Title: Prostate androgen-regulated mucin-like protein 1 homolog (Parm1) in Rattus norvegicus

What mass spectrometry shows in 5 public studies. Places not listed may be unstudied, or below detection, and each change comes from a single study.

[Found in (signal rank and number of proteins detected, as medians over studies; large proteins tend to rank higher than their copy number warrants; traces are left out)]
- neurointermediate lobe of pituitary  no. 2900 of 7000 (1 study)
- heart  no. 2900 of 4300 (2 studies, 1300 to 4500)
- cardiomyocytes  no. 3700 of 5500 (1 study)

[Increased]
- hippocampus of 8.5-month-old male rats; NHE6 knockout vs wild type: 1.5x (n=7)